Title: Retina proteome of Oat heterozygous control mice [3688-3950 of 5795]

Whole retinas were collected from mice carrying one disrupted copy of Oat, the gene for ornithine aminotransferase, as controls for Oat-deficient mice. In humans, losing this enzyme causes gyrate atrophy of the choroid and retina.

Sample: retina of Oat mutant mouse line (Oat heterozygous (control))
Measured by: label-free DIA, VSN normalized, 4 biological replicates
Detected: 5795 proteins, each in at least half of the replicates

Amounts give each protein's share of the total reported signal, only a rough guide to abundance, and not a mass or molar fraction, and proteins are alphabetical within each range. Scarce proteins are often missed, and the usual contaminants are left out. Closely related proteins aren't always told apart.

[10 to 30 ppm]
Anapc1 (Anaphase-promoting complex subunit 1) [P53995]; Apba1 (Amyloid-beta A4 precursor protein-binding family A member 1) [B2RUJ5]; Arl15 (ADP-ribosylation factor-like protein 15) [Q8BGR6]; Cdk6 (Cyclin-dependent kinase 6) [Q64261]; Cend1 (Cell cycle exit and neuronal differentiation protein 1) [Q9JKC6]; Exoc1 (Exocyst complex component 1) [Q8R3S6]; Ift122 (Intraflagellar transport protein 122 homolog) [Q6NWV3]; Mapk8 (Mitogen-activated protein kinase 8) [Q91Y86]; Mcfd2 (Multiple coagulation factor deficiency protein 2 homolog) [Q8K5B2]; Mid1 (E3 ubiquitin-protein ligase Midline-1) [O70583]; Mrpl22 (Large ribosomal subunit protein uL22m) [Q8BU88].
Nefh (Neurofilament heavy polypeptide) [P19246]; Pex14 (Peroxisomal membrane protein PEX14) [Q9R0A0]; Phyhd1 (Phytanoyl-CoA dioxygenase domain-containing protein 1) [Q9DB26]; Pi4k2a (Phosphatidylinositol 4-kinase type 2-alpha) [Q2TBE6]; Pigg (Phosphatidylinositol glycan anchor biosynthesis, class G) [D3Z3Y1]; Pkn2 (Serine/threonine-protein kinase N2) [Q8BWW9]; Rbpms2 (RNA-binding protein with multiple splicing 2) [Q8VC52]; Rhob (Rho-related GTP-binding protein RhoB) [P62746]; Setd2 (Histone-lysine N-methyltransferase SETD2) [E9Q5F9]; Stau2 (Double-stranded RNA-binding protein Staufen homolog 2) [Q8CJ67]; Supv3l1 (ATP-dependent RNA helicase SUPV3L1, mitochondrial) [Q80YD1].
Tnrc6c (Trinucleotide repeat-containing gene 6C protein) [Q3UHC0]; Vasp (Vasodilator-stimulated phosphoprotein) [P70460]; Znf787 (Zinc finger protein 787) [Q8BIF9].

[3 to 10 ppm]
Aatf (Protein AATF) [Q9JKX4]; Acot2 (Acyl-coenzyme A thioesterase 2, mitochondrial) [Q9QYR9]; Adarb1 (Double-stranded RNA-specific editase 1) [Q91ZS8]; Adgrl2 (Adhesion G protein-coupled receptor L2) [Q8JZZ7]; Adissp (Adipose-secreted signaling protein) [Q9D1K7]; Aff4 (AF4/FMR2 family member 4) [Q9ESC8]; Afp (Alpha-fetoprotein) [P02772]; Ahcyl1 (S-adenosylhomocysteine hydrolase-like protein 1) [Q80SW1]; Aif1l (Allograft inflammatory factor 1-like) [Q9EQX4]; Akap8l (A-kinase anchor protein 8-like) [Q9R0L7]; Akt2 (RAC-beta serine/threonine-protein kinase) [Q60823]; Alg10b (Dol-P-Glc:Glc(2)Man(9)GlcNAc(2)-PP-Dol alpha-1,2-glucosyltransferase) [Q3UGP8]; Amz2 (Archaemetzincin-2) [Q400C8]; Ankle2 (Ankyrin repeat and LEM domain-containing protein 2) [Q6P1H6]; Ankmy2 (Ankyrin repeat and MYND domain-containing protein 2) [Q3TPE9]; Ankrd28 (Serine/threonine-protein phosphatase 6 regulatory ankyrin repeat subunit A) [Q505D1]; Ankrd44 (Serine/threonine-protein phosphatase 6 regulatory ankyrin repeat subunit B) [B2RXR6]; Ap1s1 (AP-1 complex subunit sigma-1A) [P61967]; Ap3m2 (AP-3 complex subunit mu-2) [Q8R2R9]; Arfgap3 (ADP-ribosylation factor GTPase-activating protein 3) [Q9D8S3].
Armc6 (Armadillo repeat-containing protein 6) [Q8BNU0]; Armcx3 (Armadillo repeat-containing X-linked protein 3) [Q8BHS6]; Ascc1 (Activating signal cointegrator 1 complex subunit 1) [Q9D8Z1]; Asns (Asparagine synthetase [glutamine-hydrolyzing]) [Q61024]; Atl3 (Atlastin-3) [Q91YH5]; Atn1 (Atrophin-1) [O35126]; Atxn3 (Ataxin-3) [Q9CVD2]; B3galt6 (Beta-1,3-galactosyltransferase 6) [Q91Z92]; Bag4 (BAG family molecular chaperone regulator 4) [Q8CI61]; Bhmt (Betaine--homocysteine S-methyltransferase 1) [O35490]; Bop1 (Ribosome biogenesis protein BOP1) [P97452]; Brd7 (Bromodomain-containing protein 7) [O88665]; C3 (Complement C3) [P01027]; Calcoco1 (Calcium-binding and coiled-coil domain-containing protein 1) [Q8CGU1]; Camk1 (Calcium/calmodulin-dependent protein kinase type 1) [Q91YS8]; Capn7 (Calpain-7) [Q9R1S8]; Ccdc117 (Coiled-coil domain-containing protein 117) [Q6PB51]; Ccdc124 (Coiled-coil domain-containing protein 124) [Q9D8X2]; Ccdc85c (Coiled-coil domain-containing protein 85C) [E9Q6B2]; Cdk12 (Cyclin-dependent kinase 12) [Q14AX6].
Cep97 (Centrosomal protein of 97 kDa) [Q9CZ62]; Cetn2 (Centrin-2) [Q9R1K9]; Cetn3 (Centrin-3) [O35648]; Chd1l (Chromodomain-helicase-DNA-binding protein 1-like) [Q9CXF7]; Chd2 (Chromodomain-helicase-DNA-binding protein 2) [E9PZM4]; Chd7 (Chromodomain-helicase-DNA-binding protein 7) [A2AJK6]; Clcn6 (H(+)/Cl(-) exchange transporter 6) [O35454]; Cltrn (Collectrin) [Q9ESG4]; Cog6 (Conserved oligomeric Golgi complex subunit 6) [Q8R3I3]; Colgalt1 (Procollagen galactosyltransferase 1) [Q8K297]; Coq7 (NADPH-dependent 3-demethoxyubiquinone 3-hydroxylase, mitochondrial) [P97478]; Crb1 (Protein crumbs homolog 1) [Q8VHS2]; Creld1 (Protein disulfide isomerase Creld1) [Q91XD7]; Crppa (D-ribitol-5-phosphate cytidylyltransferase) [Q5RJG7]; Cryab (Alpha-crystallin B chain) [P23927]; Cryba2 (Beta-crystallin A2) [Q9JJV1]; Cryl1 (Lambda-crystallin homolog) [Q99KP3]; Csnk1e (Casein kinase I isoform epsilon) [Q9JMK2]; Ctc1 (CST complex subunit CTC1) [Q5SUQ9]; Ctps2 (CTP synthase 2) [P70303].
Ctsa (Lysosomal protective protein) [P16675]; Cutc (Copper homeostasis protein cutC homolog) [Q9D8X1]; Cyp20a1 (Cytochrome P450 20A1) [Q8BKE6]; Ddr1 (Epithelial discoidin domain-containing receptor 1) [Q03146]; Ddx56 (Probable ATP-dependent RNA helicase DDX56) [Q9D0R4]; Desi1 (Desumoylating isopeptidase 1) [Q9CQT7]; Dolk (Dolichol kinase) [Q8R2Y3]; Ebna1bp2 (Probable rRNA-processing protein EBP2) [Q9D903]; Efnb2 (Ephrin-B2) [P52800]; Egflam (Pikachurin) [Q4VBE4]; Ehd2 (EH domain-containing protein 2) [Q8BH64]; Ei24 (Etoposide-induced protein 2.4) [Q61070]; Erg28 (Ergosterol biosynthetic protein 28 homolog) [Q9ERY9]; Erlec1 (Endoplasmic reticulum lectin 1) [Q8VEH8]; Esyt2 (Extended synaptotagmin-2) [Q3TZZ7]; Exoc6b (Exocyst complex component 6B) [A6H5Z3]; Exosc5 (Exosome complex component RRP46) [Q9CRA8]; Fabp3 (Fatty acid-binding protein, heart) [P11404]; Faim (Fas apoptotic inhibitory molecule 1) [Q9WUD8]; Fam241b (Protein FAM241B) [Q9D882].
Fam8a1 (Family with sequence similarity 8, member A1) [Q3URQ4]; Fam91a1 (Protein FAM91A1) [Q3UVG3]; Fbxl18 (F-box and leucine-rich repeat protein 18) [E9PYR1]; Fbxo7 (F-box only protein 7) [Q3U7U3]; Fech (Ferrochelatase, mitochondrial) [P22315]; Fermt2 (Fermitin family homolog 2) [Q8CIB5]; Fkbp9 (Peptidyl-prolyl cis-trans isomerase FKBP9) [Q9Z247]; Fmnl2 (Formin-like protein 2) [A2APV2]; Galnt1 (Polypeptide N-acetylgalactosaminyltransferase 1) [O08912]; Get1 (Guided entry of tail-anchored proteins factor 1) [Q8K0D7]; Glipr2 (Golgi-associated plant pathogenesis-related protein 1) [Q9CYL5]; Gmpr (GMP reductase 1) [Q9DCZ1]; Golga7 (Golgin subfamily A member 7) [Q91W53]; Gprin3 (G protein-regulated inducer of neurite outgrowth 3) [Q8BWS5]; Gramd1b (Protein Aster-B) [Q80TI0]; Gstt1 (Glutathione S-transferase theta-1) [Q64471]; Gtf2e2 (General transcription factor IIE subunit 2) [Q9D902]; Hirip3 (HIRA-interacting protein 3) [Q8BLH7]; Hmbs (Porphobilinogen deaminase) [P22907]; Homer1 (Homer protein homolog 1) [Q9Z2Y3].
Hras (GTPase HRas) [Q61411]; Hspbp1 (Hsp70-binding protein 1) [Q99P31]; Ints10 (Integrator complex subunit 10) [Q8K2A7]; IntS13 (Integrator complex subunit 13) [Q8QZV7]; Irf3 (Interferon regulatory factor 3) [P70671]; Irs2 (Insulin receptor substrate 2) [P81122]; Isl1 (Insulin gene enhancer protein ISL-1) [P61372]; Itfg1 (T-cell immunomodulatory protein) [Q99KW9]; Jup (Junction plakoglobin) [Q02257]; Kcmf1 (E3 ubiquitin-protein ligase KCMF1) [Q80UY2]; Kctd1 (BTB/POZ domain-containing protein KCTD1) [Q5M956]; Kdelr1 (ER lumen protein-retaining receptor 1) [Q99JH8]; Klhl22 (Kelch-like protein 22) [Q99JN2]; Kmt2b (Histone-lysine N-methyltransferase 2B) [O08550]; Lbhd1 (LBH domain-containing 1) [A0A087WPA0]; Lcorl (Ligand-dependent nuclear receptor corepressor-like protein) [Q3U285]; Ldb1 (LIM domain-binding protein 1) [P70662]; Limch1 (LIM and calponin homology domains-containing protein 1) [Q3UH68]; Lmf2 (Lipase maturation factor 2) [Q8C3X8]; Lsm1 (U6 snRNA-associated Sm-like protein LSm1) [Q8VC85].
Lyrm4 (LYR motif-containing protein 4) [Q8K215]; Mavs (Mitochondrial antiviral-signaling protein) [Q8VCF0]; Med19 (Mediator of RNA polymerase II transcription subunit 19) [Q8C1S0]; Mfge8 (Lactadherin) [P21956]; Mmab (Corrinoid adenosyltransferase MMAB) [Q9D273]; Morc2a (ATPase MORC2A) [Q69ZX6]; Morf4l2 (Mortality factor 4-like protein 2) [Q9R0Q4]; Mprip (Myosin phosphatase Rho-interacting protein) [P97434]; Mras (Ras-related protein M-Ras) [O08989]; Mrpl38 (Large ribosomal subunit protein mL38) [Q8K2M0]; Mrps21 (Small ribosomal subunit protein bS21m) [P58059]; Mrps30 (Large ribosomal subunit protein mL65) [Q9D0G0]; Msh3 (DNA mismatch repair protein Msh3) [P13705]; Mtfr1l (Mitochondrial fission regulator 1-like) [Q9CWE0]; Mttp (Microsomal triglyceride transfer protein large subunit) [O08601]; Naa20 (N-alpha-acetyltransferase 20) [P61600]; Nfatc2ip (NFATC2-interacting protein) [O09130]; Nmd3 (60S ribosomal export protein NMD3) [Q99L48]; Nr2c2 (Nuclear receptor subfamily 2 group C member 2) [P49117]; Nrde2 (Nuclear exosome regulator NRDE2) [Q80XC6].
Nt5c3b (7-methylguanosine phosphate-specific 5'-nucleotidase) [Q3UFY7]; Os9 (Protein OS-9) [Q8K2C7]; Ovca2 (Esterase OVCA2) [Q9D7E3]; Pbxip1 (Pre-B-cell leukemia transcription factor-interacting protein 1) [Q3TVI8]; Pcdh9 (Protocadherin 9) [F8VPK8]; Pcna (Proliferating cell nuclear antigen) [P17918]; Pde10a (cAMP and cAMP-inhibited cGMP 3',5'-cyclic phosphodiesterase 10A) [Q8CA95]; Pi4kb (Phosphatidylinositol 4-kinase beta) [Q8BKC8]; Pibf1 (Progesterone immunomodulatory-binding factor 1) [E9Q6K3]; Pik3ca (Phosphatidylinositol 4,5-bisphosphate 3-kinase catalytic subunit alpha isoform) [P42337]; Plekha5 (Pleckstrin homology domain-containing, family A member 5) [E9Q6H8]; Plekha6 (Pleckstrin homology domain-containing family A member 6) [Q7TQG1]; Plekha7 (Pleckstrin homology domain-containing family A member 7) [Q3UIL6]; Plin3 (Perilipin-3) [Q9DBG5]; Poglut2 (Protein O-glucosyltransferase 2) [Q9JHP7]; Polg (DNA polymerase subunit gamma-1) [P54099]; Polr2l (DNA-directed RNA polymerases I, II, and III subunit RPABC5) [P62876]; Porcn (Protein-serine O-palmitoleoyltransferase porcupine) [Q9JJJ7]; Ppil3 (Peptidyl-prolyl cis-trans isomerase-like 3) [Q9D6L8]; Prpf18 (Pre-mRNA-splicing factor 18) [Q8BM39].
Prpf38b (Pre-mRNA-splicing factor 38B) [Q80SY5]; Psme4 (Proteasome activator complex subunit 4) [Q5SSW2]; Ptgfrn (Prostaglandin F2 receptor negative regulator) [Q9WV91]; Ptp4a3 (Protein tyrosine phosphatase type IVA 3) [Q9D658]; Ptpn21 (Tyrosine-protein phosphatase non-receptor type 21) [Q62136]; Pxn (Paxillin) [Q8VI36]; Q6PIU9 (Uncharacterized protein FLJ45252 homolog); Q8R3Y5 (Uncharacterized protein C19orf47 homolog); Radil (Ras-associating and dilute domain-containing protein) [Q69Z89]; Rap2a (Ras-related protein Rap-2a) [Q80ZJ1]; Raver1 (Ribonucleoprotein PTB-binding 1) [Q9CW46]; Rbm4b (RNA-binding protein 4B) [Q8VE92]; Rere (Arginine-glutamic acid dipeptide repeats protein) [Q80TZ9]; Rnf170 (E3 ubiquitin-protein ligase RNF170) [Q8CBG9]; Rp2 (Protein XRP2) [Q9EPK2]; Rpl29 (Large ribosomal subunit protein eL29) [P47915]; Rraga (Ras-related GTP-binding protein A) [Q80X95]; Rrm1 (Ribonucleoside-diphosphate reductase large subunit) [P07742]; Rtn4rl2 (Reticulon-4 receptor-like 2) [Q7M6Z0]; Sash1 (SAM and SH3 domain-containing protein 1) [P59808].
Sbno1 (Protein strawberry notch homolog 1) [Q689Z5]; Sec62 (Translocation protein SEC62) [Q8BU14]; Sgsh (Heparan N-sulfatase) [Q9EQ08]; Shank2 (SH3 and multiple ankyrin repeat domains protein 2) [Q80Z38]; Skic3 (Superkiller complex protein 3) [F8VPK0]; Slc1a1 (Excitatory amino acid transporter 3) [P51906]; Slc35b2 (Adenosine 3'-phospho 5'-phosphosulfate transporter 1) [Q91ZN5]; Smarcal1 (SWI/SNF-related matrix-associated actin-dependent regulator of chromatin subfamily A-like protein 1) [Q8BJL0]; Smyd5 (Protein-lysine N-trimethyltransferase SMYD5) [Q3TYX3]; Snrnp27 (U4/U6.U5 small nuclear ribonucleoprotein 27 kDa protein) [Q8K194]; Snx4 (Sorting nexin-4) [Q91YJ2]; Sord (Sorbitol dehydrogenase) [Q64442]; Specc1l (Cytospin-A) [Q2KN98]; Spin1 (Spindlin-1) [Q61142]; Sqstm1 (Sequestosome-1) [Q64337]; Srpra (Signal recognition particle receptor subunit alpha) [Q9DBG7]; Stard10 (START domain-containing protein 10) [Q9JMD3]; Stk38l (Serine/threonine-protein kinase 38-like) [Q7TSE6]; Stmn2 (Stathmin-2) [P55821]; Stx16 (Syntaxin-16) [Q8BVI5].
Sun1 (SUN domain-containing protein 1) [Q9D666]; Sv2c (Synaptic vesicle glycoprotein 2C) [Q69ZS6]; Taf4 (TATA-box-binding protein-associated factor 4) [E9QAP7]; Taf9 (Transcription initiation factor TFIID subunit 9) [Q8VI33]; Tcp11l1 (T-complex protein 11-like protein 1) [Q8BTG3]; Tet3 (Methylcytosine dioxygenase TET3) [Q8BG87]; Tfap2b (Transcription factor AP-2-beta) [Q61313]; Tfcp2 (Alpha-globin transcription factor CP2) [Q9ERA0]; Them4 (Acyl-coenzyme A thioesterase THEM4) [Q3UUI3]; Thtpa (Thiamine-triphosphatase) [Q8JZL3]; Timm13 (Mitochondrial import inner membrane translocase subunit Tim13) [P62075]; Timmdc1 (Complex I assembly factor TIMMDC1, mitochondrial) [Q8BUY5]; Tjp3 (Tight junction protein ZO-3) [Q9QXY1]; Tmem67 (Meckelin) [Q8BR76]; Tnfaip3 (Tumor necrosis factor alpha-induced protein 3) [Q60769]; Tpgs1 (Tubulin polyglutamylase complex subunit 1) [Q99MS8]; Tspyl4 (Testis-specific Y-encoded-like protein 4) [Q8VD63]; Ttc33 (Tetratricopeptide repeat protein 33) [Q9D6K7]; Ttc38 (Tetratricopeptide repeat protein 38) [A3KMP2]; Tti1 (TELO2-interacting protein 1 homolog) [Q91V83].
Tub (Tubby protein) [P50586]; Tuba1c (Tubulin alpha-1C chain) [P68373]; Ube2d1 (Ubiquitin-conjugating enzyme E2 D1) [P61080]; Uimc1 (BRCA1-A complex subunit RAP80) [Q5U5Q9]; Upf3b (UPF3 regulator of nonsense transcripts homolog B (yeast)) [Q3ULL6]; Vash1 (Tubulinyl-Tyr carboxypeptidase 1) [Q8C1W1]; Vmac (Vimentin-type intermediate filament-associated coiled-coil protein) [Q8BP01]; Vmp1 (Vacuole membrane protein 1) [Q99KU0]; Vps13c (Intermembrane lipid transfer protein VPS13C) [Q8BX70]; Vti1b (Vesicle transport through interaction with t-SNAREs homolog 1B) [O88384]; Wfs1 (Wolframin) [P56695]; Xrn1 (5'-3' exoribonuclease 1) [P97789]; Yeats4 (YEATS domain-containing protein 4) [Q9CR11]; Znf148 (Zinc finger protein 148) [Q61624]; Znf281 (Zinc finger protein 281) [Q99LI5]; Znrd2 (Protein ZNRD2) [P56873]; Zw10 (Centromere/kinetochore protein zw10 homolog) [O54692]; Zyx (Zyxin) [Q62523].